## Protein abundance in whole cells of wild-type Synechocystis sp. PCC 6803 (rows 1–248 of 1989)

Synechocystis sp. PCC 6803 is a unicellular cyanobacterium widely used as a model for oxygenic photosynthesis and carbon metabolism. Whole-cell lysates of wild-type cultures were digested, labelled with isobaric tags and analysed by LC-MS/MS. These cells served as the reference strain in a study of a membrane-associated glycosyltransferase.

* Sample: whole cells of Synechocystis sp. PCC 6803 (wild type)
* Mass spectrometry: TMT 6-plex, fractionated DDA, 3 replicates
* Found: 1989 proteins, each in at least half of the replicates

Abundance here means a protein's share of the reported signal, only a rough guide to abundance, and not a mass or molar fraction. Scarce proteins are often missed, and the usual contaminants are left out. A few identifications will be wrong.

1. cbbL (Ribulose bisphosphate carboxylase large chain)	1.6%
2. cpcB (C-phycocyanin beta subunit)	0.98%
3. tuf (Elongation factor Tu)	0.93%
4. apcB (Allophycocyanin beta chain)	0.74%
5. cpcA (C-phycocyanin alpha subunit)	0.62%
6. apcE (Phycobiliprotein ApcE)	0.61%
7. slr2094 (D-fructose 1,6-bisphosphatase class 2/sedoheptulose 1,7-bisphosphatase)	0.57%
8. dnaK2 (Chaperone protein DnaK2)	0.51%
9. ccmM (Carboxysome assembly protein CcmM)	0.51%
10. groEL1 (Chaperonin GroEL 1)	0.49%
11. rpoC2 (DNA-directed RNA polymerase subunit beta')	0.48%
12. groEL2 (Chaperonin GroEL 2)	0.47%
13. lexA (Transcription regulator LexA)	0.47%
14. psaA (Photosystem I P700 chlorophyll a apoprotein A1)	0.47%
15. glnA (Glutamine synthetase)	0.46%
16. slr1963 (Orange carotenoid-binding protein)	0.44%
17. cpcC1 (Phycobilisome 32.1 kDa linker polypeptide, phycocyanin-associated, rod 1)	0.41%
18. sll0020 (ATP-dependent Clp protease ATPase subunit)	0.41%
19. carB (Carbamoyl phosphate synthase large chain)	0.39%
20. slr1855 (unknown protein)	0.38%
21. apcA (Allophycocyanin alpha chain)	0.38%
22. atpA (ATP synthase subunit alpha)	0.38%
23. slr1513 (Membrane-associated protein slr1513)	0.36%
24. fusA (Elongation factor G 1)	0.36%
25. sll1070 (transketolase)	0.36%
26. rpoB (DNA-directed RNA polymerase subunit beta)	0.36%
27. secA (Protein translocase subunit SecA)	0.35%
28. fbaA (Fructose-bisphosphate aldolase class 2)	0.35%
29. gltB (Ferredoxin-dependent glutamate synthase 1)	0.34%
30. pnp (Polyribonucleotide nucleotidyltransferase)	0.33%
31. slr0453 (Probable phosphoketolase)	0.33%
32. cpcG (Phycobilisome rod-core linker polypeptide CpcG)	0.33%
33. petH (Ferredoxin--NADP reductase)	0.33%
34. gap2 (Glyceraldehyde-3-phosphate dehydrogenase 2)	0.32%
35. sir (Sulfite reductase [ferredoxin])	0.32%
36. glgP (Glycogen phosphorylase)	0.31%
37. ftsH4 (ATP-dependent zinc metalloprotease FtsH 4)	0.3%
38. psaD (Photosystem I reaction center subunit II)	0.29%
39. atpD (ATP synthase subunit beta)	0.29%
40. tsf (Elongation factor Ts)	0.29%
41. infB (Translation initiation factor IF-2)	0.29%
42. ndhK1 (NAD(P)H-quinone oxidoreductase subunit K 1)	0.29%
43. cpcC2 (Phycobilisome 32.1 kDa linker polypeptide, phycocyanin-associated, rod 2)	0.28%
44. acnB (Aconitate hydratase B)	0.28%
45. ilvC (Ketol-acid reductoisomerase (NADP(+)))	0.28%
46. glgC (Glucose-1-phosphate adenylyltransferase)	0.27%
47. sll0359 (Sll0359 protein)	0.27%
48. pgk (Phosphoglycerate kinase)	0.26%
49. slr1198 (antioxidant protein)	0.26%
50. hup (DNA-binding protein HU)	0.26%
51. psbO (Photosystem II extrinsic protein O)	0.26%
52. sll1621 (Peroxiredoxin sll1621)	0.26%
53. prk (Phosphoribulokinase)	0.25%
54. lpdA (Dihydrolipoyl dehydrogenase)	0.25%
55. gltS (Ferredoxin-dependent glutamate synthase 2)	0.25%
56. leuS (Leucine--tRNA ligase)	0.25%
57. cbbS (Ribulose bisphosphate carboxylase small subunit)	0.25%
58. ndhH (NAD(P)H-quinone oxidoreductase subunit H)	0.24%
59. sll1212 (GDP-mannose 4,6-dehydratase)	0.24%
60. ppc (Phosphoenolpyruvate carboxylase)	0.24%
61. sll0041 (Putative methyl-accepting chemotaxis protein sll0041)	0.24%
62. proS (Proline--tRNA ligase)	0.24%
63. cmpA (Bicarbonate-binding protein CmpA)	0.23%
64. sll1021 (Flotillin family inner membrane protein sll1021)	0.23%
65. slr0898 (ferredoxin--nitrite reductase)	0.23%
66. clpB2 (Chaperone protein ClpB 2)	0.23%
67. ndhI (NAD(P)H-quinone oxidoreductase subunit I)	0.23%
68. topA (DNA topoisomerase 1)	0.22%
69. petF (Ferredoxin-1)	0.22%
70. sll1785 (periplasmic protein, function unknown)	0.22%
71. sll1734 (protein involved in low CO2-inducible, high affinity CO2 uptake)	0.21%
72. sll0529 (Sll0529 protein)	0.21%
73. psaB (Photosystem I P700 chlorophyll a apoprotein A2)	0.21%
74. sll0163 (Uncharacterized WD repeat-containing protein sll0163)	0.21%
75. ccmK2 (Carboxysome shell protein CcmK2)	0.21%
76. fusB (Elongation factor G 2)	0.21%
77. argG (Argininosuccinate synthase)	0.21%
78. glnB (Nitrogen regulatory protein P-II)	0.21%
79. sll1561 (proline oxidase)	0.21%
80. rplB (Large ribosomal subunit protein uL2)	0.2%
81. slr1367 (glycogen phosphorylase)	0.2%
82. sll0726 (phosphoglucomutase)	0.2%
83. serA (D-3-phosphoglycerate dehydrogenase)	0.2%
84. slr1751 (periplasmic carboxyl-terminal protease)	0.2%
85. rplA (Large ribosomal subunit protein uL1)	0.2%
86. sll0408 (Putative thylakoid lumen peptidyl-prolyl cis-trans isomerase sll0408)	0.19%
87. slr1233 (succinate dehydrogenase flavoprotein subunit)	0.19%
88. sll1536 (molybdopterin biosynthesis MoeB protein)	0.19%
89. slr1722 (inosine-5-monophosphate dehydrogenase)	0.19%
90. tal (Transaldolase)	0.19%
91. slr1852 (unknown protein)	0.19%
92. sll0180 (Sll0180 protein)	0.19%
93. glgB (1,4-alpha-glucan branching enzyme GlgB)	0.19%
94. gyrA (DNA gyrase subunit A)	0.19%
95. sll1694 (pilin polypeptide PilA1)	0.18%
96. apcD (Allophycocyanin subunit alpha-B)	0.18%
97. pgi (Glucose-6-phosphate isomerase)	0.18%
98. leuC (3-isopropylmalate dehydratase large subunit)	0.18%
99. trxA (Thioredoxin)	0.18%
100. slr0447 (periplasmic protein, ABC-type urea transport system substrate-binding protein)	0.18%
101. aspS (Aspartate--tRNA(Asp/Asn) ligase)	0.18%
102. rps1b (Small ribosomal subunit protein bS1B)	0.18%
103. slr1239 (pyridine nucleotide transhydrogenase alpha subunit)	0.18%
104. sll0103 (Uncharacterized protein sll0103)	0.18%
105. pheT (Phenylalanine--tRNA ligase beta subunit)	0.18%
106. cphA (Cyanophycin synthetase)	0.18%
107. groES (Co-chaperonin GroES)	0.18%
108. rplL (Large ribosomal subunit protein bL12)	0.18%
109. rpoC1 (DNA-directed RNA polymerase subunit gamma)	0.18%
110. ilvD (Dihydroxy-acid dehydratase)	0.17%
111. dnaK3 (Chaperone protein dnaK3)	0.17%
112. psaC (Photosystem I iron-sulfur center)	0.17%
113. sll1526 (Uncharacterized protein sll1526)	0.17%
114. rplF (Large ribosomal subunit protein uL6)	0.17%
115. thrS (Threonine--tRNA ligase)	0.17%
116. sll0430 (HtpG, heat shock protein 90, molecular chaperone)	0.17%
117. rpsE (Small ribosomal subunit protein uS5)	0.17%
118. tig (Trigger factor)	0.16%
119. sll0518 (unknown protein)	0.16%
120. rps1A (Small ribosomal subunit protein bS1A)	0.16%
121. dfa1 (Diflavin flavoprotein A 1)	0.16%
122. ftsH2 (ATP-dependent zinc metalloprotease FtsH 2)	0.16%
123. ppsA (Phosphoenolpyruvate synthase)	0.16%
124. aroC (Chorismate synthase)	0.16%
125. slr0161 (twitching motility protein PilT)	0.16%
126. sll1559 (soluble hydrogenase 42 kD subunit)	0.16%
127. rpsI (Small ribosomal subunit protein uS9)	0.16%
128. dnaK1 (Chaperone protein dnaK1)	0.15%
129. acsA (Acetyl-coenzyme A synthetase)	0.15%
130. sll0735 (Sll0735 protein)	0.15%
131. gatB (Aspartyl/glutamyl-tRNA(Asn/Gln) amidotransferase subunit B)	0.15%
132. slr0244 (Slr0244 protein)	0.15%
133. argZ (Bifunctional arginine dihydrolase/ornithine cyclodeaminase ArgZ)	0.15%
134. zwf (Glucose-6-phosphate 1-dehydrogenase)	0.15%
135. rpsJ (Small ribosomal subunit protein uS10)	0.15%
136. rplC (Large ribosomal subunit protein uL3)	0.15%
137. sll1583 (unknown protein)	0.15%
138. por (Light-dependent protochlorophyllide reductase)	0.15%
139. sll1951 (S-layer protein)	0.14%
140. purA (Adenylosuccinate synthetase)	0.14%
141. rpsC (Small ribosomal subunit protein uS3)	0.14%
142. sll1027 (NADH-dependent glutamate synthase small subunit)	0.14%
143. slr1301 (Slr1301 protein)	0.14%
144. sll1181 (similar to hemolysin secretion protein)	0.14%
145. psbC (Photosystem II CP43 reaction center protein)	0.14%
146. glyS (Glycine--tRNA ligase beta subunit)	0.14%
147. cpcL (Photosystem I-associated linker protein CpcL)	0.14%
148. slr1128 (Uncharacterized protein slr1128)	0.14%
149. rne (Ribonuclease E)	0.14%
150. rpsM (Small ribosomal subunit protein uS13)	0.14%
151. dapL (LL-diaminopimelate aminotransferase)	0.14%
152. glgA2 (Probable glycogen synthase 2)	0.14%
153. sodB (Superoxide dismutase [Fe])	0.14%
154. valS (Valine--tRNA ligase)	0.14%
155. nrtA (Nitrate/nitrite binding protein NrtA)	0.14%
156. pepA (Probable cytosol aminopeptidase)	0.14%
157. sll1213 (GDP-fucose synthetase)	0.13%
158. rplE (Large ribosomal subunit protein uL5)	0.13%
159. slr0657 (aspartate kinase)	0.13%
160. ileS (Isoleucine--tRNA ligase)	0.13%
161. ndhM (NAD(P)H-quinone oxidoreductase subunit M)	0.13%
162. slr1908 (probable porin)	0.13%
163. hisD (Histidinol dehydrogenase)	0.13%
164. sat (Sulfate adenylyltransferase)	0.13%
165. rpoA (DNA-directed RNA polymerase subunit alpha)	0.13%
166. katG (Catalase-peroxidase)	0.13%
167. sll1775 (Sll1775 protein)	0.13%
168. metH (Methionine synthase)	0.13%
169. kaiC3 (Circadian clock protein KaiC3)	0.13%
170. zam (Acetazolamide conferring resistance protein zam)	0.13%
171. trpE (Anthranilate synthase component 1)	0.13%
172. sll0051 (Sll0051 protein)	0.13%
173. sll1343 (aminopeptidase)	0.13%
174. slr1103 (Slr1103 protein)	0.13%
175. slr1409 (WD repeat-containing protein slr1409)	0.13%
176. sll1784 (periplasmic protein, function unknown)	0.13%
177. hpf (Ribosome hibernation promotion factor)	0.13%
178. slr0063 (pilus biogenesis protein homologous to general secretion pathway protein E)	0.13%
179. purH (Bifunctional purine biosynthesis protein PurH)	0.12%
180. ftsH3 (ATP-dependent zinc metalloprotease FtsH 3)	0.12%
181. gyrB (DNA gyrase subunit B)	0.12%
182. slr1617 (similar to UDP-glucose 4-epimerase)	0.12%
183. frr (Ribosome-recycling factor)	0.12%
184. sll0148 (Sll0148 protein)	0.12%
185. eno (Enolase)	0.12%
186. slr0907 (unknown protein)	0.12%
187. slr1768 (unknown protein)	0.12%
188. chlP (Geranylgeranyl diphosphate reductase)	0.12%
189. sll1294 (methyl-accepting chemotaxis protein)	0.12%
190. slr0374 (Uncharacterized AAA domain-containing protein ycf46)	0.12%
191. slr7024 (Slr7024 protein)	0.12%
192. gnd (6-phosphogluconate dehydrogenase, decarboxylating)	0.12%
193. psbB (Photosystem II CP47 reaction center protein)	0.12%
194. dfa3 (Putative diflavin flavoprotein A 3)	0.12%
195. sll0446 (unknown protein)	0.12%
196. slr1020 (sulfolipid biosynthesis protein SqdB)	0.12%
197. grpE (Protein GrpE)	0.12%
198. adk1 (Adenylate kinase 1)	0.12%
199. pyk2 (Pyruvate kinase 2)	0.12%
200. sll0576 (putative sugar-nucleotide epimerase/dehydratease)	0.12%
201. nifJ (Putative pyruvate-flavodoxin oxidoreductase)	0.12%
202. slr0322 (two-component hybrid sensor and regulator)	0.12%
203. sll0227 (Probable peptidyl-prolyl cis-trans isomerase sll0227)	0.12%
204. rpsB (Small ribosomal subunit protein uS2)	0.12%
205. slr0743 (similar to N utilization substance protein)	0.12%
206. sll1370 (mannose-1-phosphate guanylyltransferase)	0.12%
207. prfA (Peptide chain release factor 1)	0.12%
208. sll1221 (diaphorase subunit of the bidirectional hydrogenase)	0.12%
209. rpsD (Small ribosomal subunit protein uS4)	0.12%
210. slr0848 (Slr0848 protein)	0.12%
211. slr0559 (periplasmic binding protein of ABC transporter for natural amino acids)	0.12%
212. yidC (Membrane protein insertase YidC)	0.12%
213. icd (Isocitrate dehydrogenase [NADP])	0.12%
214. alaS (Alanine--tRNA ligase)	0.11%
215. slr0006 (unknown protein)	0.11%
216. rplI (Large ribosomal subunit protein bL9)	0.11%
217. gltX (Glutamate--tRNA ligase)	0.11%
218. rplD (Large ribosomal subunit protein uL4)	0.11%
219. slr0876 (Slr0876 protein)	0.11%
220. slr1106 (prohibitin)	0.11%
221. ftsZ (Cell division protein FtsZ)	0.11%
222. slr1410 (Uncharacterized WD repeat-containing protein slr1410)	0.11%
223. glgA1 (Glycogen synthase 1)	0.11%
224. purB (Adenylosuccinate lyase)	0.11%
225. efp (Elongation factor P)	0.11%
226. rbcR (Probable RuBisCO transcriptional regulator)	0.11%
227. rplJ (Large ribosomal subunit protein uL10)	0.11%
228. slr1934 (pyruvate dehydrogenase E1 component, alpha subunit)	0.11%
229. rplO (Large ribosomal subunit protein uL15)	0.11%
230. glyA (Serine hydroxymethyltransferase)	0.11%
231. glk (Glucokinase)	0.11%
232. rpsQ (Small ribosomal subunit protein uS17)	0.11%
233. slr1506 (Slr1506 protein)	0.11%
234. metK (S-adenosylmethionine synthase)	0.1%
235. anmK (Anhydro-N-acetylmuramic acid kinase)	0.1%
236. sll0672 (cation-transporting p-type ATPase PacL)	0.1%
237. hemF (Oxygen-dependent coproporphyrinogen-III oxidase)	0.1%
238. sll1625 (succinate dehydrogenase iron- sulphur protein subunit)	0.1%
239. murF (UDP-N-acetylmuramoyl-tripeptide--D-alanyl-D-alanine ligase)	0.1%
240. sll1721 (pyruvate dehydrogenase E1 component, beta subunit)	0.1%
241. argB (Acetylglutamate kinase)	0.1%
242. slr2004 (periplasmic protein, function unknown)	0.1%
243. mrgA (Protein MrgA)	0.1%
244. thiC (Phosphomethylpyrimidine synthase)	0.1%
245. clpB1 (Chaperone protein ClpB 1)	0.1%
246. serS (Serine--tRNA ligase)	0.1%
247. sll1290 (Uncharacterized ribonuclease sll1290)	0.1%
248. mfd (Transcription-repair-coupling factor)	0.1%

Among the most abundant proteins are the RuBisCO large chain, the phycocyanin and allophycocyanin subunits of the phycobilisome, and elongation factor Tu. They are followed by the bifunctional FBPase/SBPase, the carboxysome protein CcmM, chaperones and chaperonins, and further Calvin-cycle enzymes such as transketolase, aldolase and GAP2.